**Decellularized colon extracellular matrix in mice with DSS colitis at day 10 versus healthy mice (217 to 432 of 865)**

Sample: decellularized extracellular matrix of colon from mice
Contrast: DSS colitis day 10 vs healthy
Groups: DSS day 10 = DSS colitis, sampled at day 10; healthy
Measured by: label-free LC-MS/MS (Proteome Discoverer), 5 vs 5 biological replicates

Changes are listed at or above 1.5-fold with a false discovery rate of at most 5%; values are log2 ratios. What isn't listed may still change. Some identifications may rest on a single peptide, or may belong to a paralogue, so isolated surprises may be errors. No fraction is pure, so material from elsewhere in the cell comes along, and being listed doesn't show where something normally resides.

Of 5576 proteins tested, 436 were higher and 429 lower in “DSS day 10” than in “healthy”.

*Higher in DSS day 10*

| gene name | log2 ratio | consistent replicates | q |
| --- | --- | --- | --- |
| Sdcbp | +1.5 | 5/5 | 0.003 |
| Nsd2 | +1.5 | 5/5 | 0.004 |
| Q8C708 | +1.5 | 5/5 | 0.02 |
| Rab20 | +1.5 | 5/5 | 0.02 |
| Gfpt2 | +1.5 | 5/5 | 0.005 |
| Ikzf3 | +1.5 | 5/5 | 0.003 |
| Ets1 | +1.5 | 5/5 | 0.001 |
| Adamts2 | +1.5 | 5/5 | 0.008 |
| Cdr2l | +1.5 | 5/5 | 0.005 |
| Fkbp10 | +1.5 | 5/5 | 0.01 |
| Herc2 | +1.5 | 5/5 | 0.003 |
| Emilin2 | +1.5 | 5/5 | 0.02 |
| Ikbke | +1.5 | 5/5 | 0.004 |
| Relb | +1.4 | 5/5 | 0.02 |
| Mmp25 | +1.4 | 5/5 | 0.05 |
| Selenop | +1.4 | 5/5 | 0.007 |
| Lrrk2 | +1.4 | 5/5 | 0.007 |
| Casp4 | +1.4 | 5/5 | 0.04 |
| Sh2b2 | +1.4 | 5/5 | 0.006 |
| Dok3 | +1.4 | 5/5 | 0.009 |
| Lgals3bp | +1.4 | 5/5 | 0.004 |
| Irgm1 | +1.4 | 5/5 | 0.0005 |
| E2f4 | +1.4 | 5/5 | 0.02 |
| Serpinh1 | +1.4 | 5/5 | 0.002 |
| Mmp14 | +1.4 | 5/5 | 0.007 |
| Anxa1 | +1.4 | 5/5 | 0.01 |
| Nfkbib | +1.4 | 5/5 | 0.03 |
| Dip2b | +1.4 | 5/5 | 0.01 |
| Prxl2c | +1.4 | 5/5 | 0.02 |
| Haus1 | +1.4 | 5/5 | 0.05 |
| Prnp | +1.4 | 5/5 | 0.007 |
| S100a11 | +1.4 | 5/5 | 0.004 |
| Ripk3 | +1.4 | 5/5 | 0.0005 |
| Mkln1 | +1.4 | 5/5 | 0.01 |
| Kif4 | +1.4 | 5/5 | 0.007 |
| Ptpn6 | +1.4 | 5/5 | 0.03 |
| Elob | +1.4 | 5/5 | 0.01 |
| Psma5 | +1.4 | 5/5 | 0.01 |
| Crispld2 | +1.4 | 5/5 | 0.03 |
| Usp25 | +1.4 | 5/5 | 0.006 |
| Nsd1 | +1.4 | 5/5 | 0.04 |
| Phlda1 | +1.4 | 5/5 | 0.005 |
| Chchd2 | +1.4 | 5/5 | 0.03 |
| Ociad1 | +1.4 | 5/5 | 0.03 |
| Birc6 | +1.4 | 5/5 | 0.006 |
| Psmb9 | +1.4 | 5/5 | 0.02 |
| Prg3 | +1.3 | 5/5 | 0.008 |
| Adam9 | +1.3 | 5/5 | 0.02 |
| Snap29 | +1.3 | 5/5 | 0.003 |
| Uhrf1 | +1.3 | 5/5 | 0.002 |
| Hnrnpdl | +1.3 | 5/5 | 0.03 |
| Tbc1d10c | +1.3 | 5/5 | 0.005 |
| S100a8 | +1.3 | 5/5 | 0.03 |
| Atrnl1 | +1.3 | 5/5 | 0.04 |
| Gid8 | +1.3 | 5/5 | 0.03 |
| Il1b | +1.3 | 5/5 | 0.02 |
| C1qtnf1 | +1.3 | 5/5 | 0.03 |
| Rassf4 | +1.3 | 5/5 | 0.02 |
| Scara5 | +1.3 | 5/5 | 0.01 |
| Srsf9 | +1.3 | 5/5 | 0.02 |
| Aip | +1.3 | 5/5 | 0.03 |
| Baz1a | +1.3 | 5/5 | 0.003 |
| Rel | +1.3 | 5/5 | 0.002 |
| Nmi | +1.3 | 5/5 | 0.04 |
| Tnfaip3 | +1.3 | 5/5 | 0.02 |
| Mcm5 | +1.3 | 5/5 | 0.009 |
| Psd4 | +1.3 | 5/5 | 0.02 |
| Stat1 | +1.3 | 5/5 | 0.006 |
| Themis2 | +1.3 | 5/5 | 0.008 |
| Xdh | +1.3 | 5/5 | 0.03 |
| Ikzf1 | +1.3 | 5/5 | 0.006 |
| Neurl3 | +1.3 | 5/5 | 0.01 |
| Il4r | +1.3 | 5/5 | 0.007 |
| Limd2 | +1.2 | 5/5 | 0.01 |
| Spata13 | +1.2 | 5/5 | 0.003 |
| Epx | +1.2 | 5/5 | 0.03 |
| Cct6a | +1.2 | 5/5 | 0.0007 |
| C3 | +1.2 | 5/5 | 0.01 |
| Zfp292 | +1.2 | 5/5 | 0.01 |
| Cdt1 | +1.2 | 5/5 | 0.02 |
| Anapc4 | +1.2 | 5/5 | 0.02 |
| Dpep1 | +1.2 | 5/5 | 0.02 |
| Pstpip2 | +1.2 | 5/5 | 0.03 |
| Mcm3 | +1.2 | 5/5 | 0.001 |
| H3c1 | +1.2 | 5/5 | 0.004 |
| Grb2 | +1.2 | 5/5 | 0.007 |
| Mrpl41 | +1.2 | 5/5 | 0.03 |
| Cytip | +1.2 | 5/5 | 0.04 |
| Card11 | +1.2 | 5/5 | 0.02 |
| Hck | +1.2 | 5/5 | 0.0009 |
| Kctd5 | +1.2 | 5/5 | 0.03 |
| Caprin1 | +1.2 | 5/5 | 0.01 |
| Rasgrp4 | +1.2 | 5/5 | 0.02 |
| Tpp2 | +1.2 | 5/5 | 0.02 |
| Ewsr1 | +1.2 | 5/5 | 0.01 |
| Adar | +1.2 | 5/5 | 0.001 |
| Dclk1 | +1.2 | 5/5 | 0.007 |
| Ppp2r1b | +1.2 | 5/5 | 0.006 |
| Klra2 | +1.2 | 5/5 | 0.05 |
| Rnf213 | +1.2 | 5/5 | 0.0008 |
| Usp24 | +1.2 | 5/5 | 0.02 |
| Nfkb2 | +1.2 | 5/5 | 0.005 |
| Dhx58 | +1.2 | 5/5 | 0.002 |
| Tstd2 | +1.2 | 5/5 | 0.01 |
| Wdr41 | +1.2 | 5/5 | 0.02 |
| Pou2f1 | +1.2 | 5/5 | 0.01 |
| Lcp2 | +1.2 | 5/5 | 0.01 |
| Plek | +1.2 | 5/5 | 0.02 |

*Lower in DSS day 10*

| gene | log2 ratio | consistent replicates | q |
| --- | --- | --- | --- |
| Adh1 | -1.7 | 5/5 | 0.001 |
| Med1 | -1.7 | 5/5 | 0.005 |
| Nfyb | -1.7 | 3/3 | 0.04 |
| Gas6 | -1.7 | 2/2 | 0.03 |
| Elovl5 | -1.7 | 4/4 | 0.003 |
| Pycr1 | -1.7 | 5/5 | 0.02 |
| Angptl2 | -1.6 | 5/5 | 0.0005 |
| Bspry | -1.6 | 5/5 | 0.01 |
| Rab3b | -1.6 | 5/5 | 0.002 |
| Itgax | -1.6 | 5/5 | 0.006 |
| Cdh13 | -1.6 | 5/5 | 0.006 |
| Mark3 | -1.6 | 5/5 | 0.005 |
| Cdh1 | -1.6 | 5/5 | 0.003 |
| Mpc2 | -1.6 | 5/5 | 0.02 |
| Znf521 | -1.6 | 5/5 | 0.005 |
| Pkd2 | -1.6 | 4/4 | 0.006 |
| Col6a5 | -1.6 | 5/5 | 0.0003 |
| Sorcs1 | -1.6 | 5/5 | 0.04 |
| Sult1a1 | -1.6 | 5/5 | 0.003 |
| Dmd | -1.6 | 5/5 | 0.0007 |
| Myl9 | -1.6 | 5/5 | 0.005 |
| Sntg2 | -1.5 | 5/5 | 0.001 |
| Nsun5 | -1.5 | 5/5 | 0.007 |
| Lman1 | -1.5 | 5/5 | 0.04 |
| Ubr1 | -1.5 | 5/5 | 0.01 |
| Hacd3 | -1.5 | 5/5 | 0.003 |
| Ddx49 | -1.5 | 5/5 | 0.02 |
| Slc25a51 | -1.5 | 3/3 | 0.04 |
| Alg2 | -1.5 | 5/5 | 0.0009 |
| Selenbp1 | -1.5 | 5/5 | 0.003 |
| Gale | -1.5 | 5/5 | 0.02 |
| Arid2 | -1.5 | 5/5 | 0.01 |
| Rab3c | -1.5 | 5/5 | 0.006 |
| Wnt2b | -1.5 | 5/5 | 0.01 |
| Samd1 | -1.5 | 5/5 | 0.01 |
| Atp5f1e | -1.5 | 5/5 | 0.01 |
| Rpn1 | -1.5 | 5/5 | 0.02 |
| Thbs3 | -1.5 | 5/5 | 0.0006 |
| Ehd4 | -1.5 | 5/5 | 0.0003 |
| Tmed10 | -1.5 | 5/5 | 0.02 |
| Pycr3 | -1.5 | 4/4 | 0.03 |
| Gpam | -1.5 | 5/5 | 0.004 |
| Atxn1 | -1.5 | 5/5 | 0.01 |
| Syn2 | -1.5 | 5/5 | 0.003 |
| Ptgs1 | -1.5 | 5/5 | 0.006 |
| Itpripl2 | -1.5 | 5/5 | 0.0007 |
| Susd2 | -1.4 | 5/5 | 0.004 |
| Cyp2d11 | -1.4 | 5/5 | 0.005 |
| Amot | -1.4 | 3/3 | 0.04 |
| Sgpl1 | -1.4 | 5/5 | 0.005 |
| Klhl23 | -1.4 | 3/3 | 0.03 |
| Rnf185 | -1.4 | 5/5 | 0.005 |
| Ak3 | -1.4 | 5/5 | 0.02 |
| Idnk | -1.4 | 3/3 | 0.04 |
| Mrps30 | -1.4 | 4/4 | 0.03 |
| Ccny | -1.4 | 4/4 | 0.02 |
| Cyp2d26 | -1.4 | 5/5 | 0.01 |
| Tpp1 | -1.4 | 5/5 | 0.009 |
| Vars1 | -1.4 | 5/5 | 0.01 |
| Myrip | -1.4 | 5/5 | 0.01 |
| Stt3b | -1.4 | 5/5 | 0.008 |
| Itga6 | -1.4 | 5/5 | 0.005 |
| Arhgap21 | -1.4 | 5/5 | 0.004 |
| Mtmr1 | -1.4 | 5/5 | 0.03 |
| Mrps27 | -1.4 | 5/5 | 0.02 |
| Slc25a11 | -1.4 | 5/5 | 0.02 |
| Depdc1b | -1.4 | 5/5 | 0.007 |
| Cox4i1 | -1.4 | 5/5 | 0.01 |
| Cd59a | -1.4 | 4/4 | 0.01 |
| Gpr180 | -1.4 | 3/3 | 0.03 |
| Cfap43 | -1.4 | 5/5 | 0.004 |
| Gstz1 | -1.4 | 5/5 | 0.006 |
| Decr1 | -1.4 | 5/5 | 0.02 |
| Myadm | -1.4 | 5/5 | 0.007 |
| Dtna | -1.4 | 5/5 | 0.009 |
| Hp1bp3 | -1.4 | 5/5 | 0.01 |
| Maoa | -1.3 | 5/5 | 0.03 |
| Atp9a | -1.3 | 5/5 | 0.01 |
| Lsg1 | -1.3 | 5/5 | 0.05 |
| Mrc1 | -1.3 | 5/5 | 0.005 |
| Cyc1 | -1.3 | 5/5 | 0.04 |
| Rasl12 | -1.3 | 5/5 | 0.02 |
| Cpe | -1.3 | 5/5 | 0.01 |
| Srp68 | -1.3 | 5/5 | 0.007 |
| Crip2 | -1.3 | 5/5 | 0.01 |
| Cdh9 | -1.3 | 3/3 | 0.04 |
| Fam120c | -1.3 | 5/5 | 0.008 |
| Sdhc | -1.3 | 5/5 | 0.008 |
| Ncoa2 | -1.3 | 5/5 | 0.004 |
| Aldh1a1 | -1.3 | 5/5 | 0.003 |
| Mark1 | -1.3 | 5/5 | 0.02 |
| Htra1 | -1.3 | 5/5 | 0.008 |
| Agfg2 | -1.3 | 5/5 | 0.007 |
| Rock2 | -1.3 | 5/5 | 0.02 |
| Tspo | -1.3 | 5/5 | 0.04 |
| Rras | -1.3 | 5/5 | 0.003 |
| Daam2 | -1.3 | 5/5 | 0.003 |
| Znrf2 | -1.3 | 4/5 | 0.05 |
| Csrp1 | -1.3 | 5/5 | 0.006 |
| Tent5c | -1.3 | 5/5 | 0.02 |
| Ehd2 | -1.3 | 5/5 | 0.0005 |
| Lrrc57 | -1.3 | 5/5 | 0.02 |
| Cav1 | -1.3 | 5/5 | 0.02 |
| Aff1 | -1.3 | 5/5 | 0.01 |
| Col15a1 | -1.3 | 5/5 | 0.006 |
| Ckm | -1.3 | 3/3 | 0.02 |
| Frmpd1 | -1.2 | 5/5 | 0.04 |
| Tpm1 | -1.2 | 5/5 | 0.004 |